# MYLK, Myosin light chain kinase in Chlorocebus sabaeus [A0A0D9R5H3]

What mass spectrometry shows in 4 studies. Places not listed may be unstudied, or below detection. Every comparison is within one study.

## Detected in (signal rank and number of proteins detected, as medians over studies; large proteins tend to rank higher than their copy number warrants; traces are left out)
- Vero E6 cells; #540 of 5100 (2 studies, 110 to 970)
- Vero E6 cells (Chlorocebus sabaeus with Severe acute respiratory syndrome coronavirus 2); #1100 of 4400 (3 studies, 210 to 2700)
- COS-7 cells; #3700 of 7900 (1 study)